# TG 20:4_35:1

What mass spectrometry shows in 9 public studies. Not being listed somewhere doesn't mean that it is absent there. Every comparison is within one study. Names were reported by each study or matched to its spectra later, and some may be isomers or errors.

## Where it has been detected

* blood plasma (Homo sapiens) — 3 studies
* blood serum (Homo sapiens) — 1 study
* umbilical cord blood plasma (Homo sapiens) — 1 study
* MCF-7 cells (Homo sapiens) — 1 study
* T-47D cells (Homo sapiens) — 1 study
* A549 cells (Homo sapiens) — 1 study
* liver (Mus musculus) — 1 study

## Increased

* TLR2 ligand (48 h) vs no ligand, both preloaded with acetylated LDL — bone marrow-derived macrophages from male C57BL/6J mice — 1.8x (n=4)
* TLR3 ligand (48 h) vs no ligand, both preloaded with acetylated LDL — bone marrow-derived macrophages from male C57BL/6J mice — 4.6x (n=4)
* TLR4 ligand (48 h) vs no ligand, both preloaded with acetylated LDL — bone marrow-derived macrophages from male C57BL/6J mice — 6.4x (n=4)
* TLR7 ligand (48 h) vs no ligand, both preloaded with acetylated LDL — bone marrow-derived macrophages from male C57BL/6J mice — 5.2x (n=4)
* TLR9 ligand (48 h) vs no ligand, both preloaded with acetylated LDL — bone marrow-derived macrophages from male C57BL/6J mice — 1.7x (n=4)
* TLR3 ligand (48 h) vs untreated — bone marrow-derived macrophages differentiated in culture from C57BL/6J mice — 18x (n=4)
* TLR4 ligand (48 h) vs untreated — bone marrow-derived macrophages differentiated in culture from C57BL/6J mice — 9.5x (n=4)
* TLR7 ligand (48 h) vs untreated — bone marrow-derived macrophages differentiated in culture from C57BL/6J mice — 2.1x (n=4)
* giredestrant (1 nM, 7 days) vs DMSO — human MCF-7 breast cancer cells — 3.7x (n=4)
* palbociclib (200 nM, 7 days) vs DMSO — human MCF-7 breast cancer cells — 2.1x (n=4)
* giredestrant plus palbociclib (7 days) vs DMSO — human MCF-7 breast cancer cells — 11x (n=4)
* giredestrant (1 nM, 7 days) vs DMSO — human T-47D breast cancer cells — 2.3x (n=4)
* palbociclib (200 nM, 7 days) vs DMSO — human T-47D breast cancer cells — 2x (n=4)
* giredestrant plus palbociclib (7 days) vs DMSO — human T-47D breast cancer cells — 2.2x (n=4)